== LOC100813940 – Protein transport protein SEC23, Glycine max ==

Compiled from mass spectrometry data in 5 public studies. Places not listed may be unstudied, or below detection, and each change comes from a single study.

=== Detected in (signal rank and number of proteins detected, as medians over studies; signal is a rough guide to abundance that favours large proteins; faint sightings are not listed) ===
root  #500 of 5500 (1 study)
leaf  #1300 of 4500 (2 studies, 1200 to 1300)
alternative protein food  #1300 of 4300 (1 study)
radicle  #2000 of 3100 (1 study)